== pyrG, CTP synthase, Helicobacter pylori ==

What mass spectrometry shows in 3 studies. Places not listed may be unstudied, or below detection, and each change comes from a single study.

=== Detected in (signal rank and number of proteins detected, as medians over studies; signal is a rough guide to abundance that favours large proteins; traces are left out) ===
- cultured cells	#260 of 1100 (3 studies, 200 to 430)

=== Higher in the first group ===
- shaving supernatant of live Helicobacter pylori strain J99 cells | trypsin shaving vs no trypsin, 10 min, unfixed cells | 2.5× (n=4)
- shaving supernatant of live Helicobacter pylori strain J99 cells | trypsin shaving vs no trypsin, 20 min, unfixed cells | 2.2× (n=4)
- shaving supernatant of live Helicobacter pylori strain J99 cells | trypsin shaving vs no trypsin, 30 min, unfixed cells | 1.9× (n=4)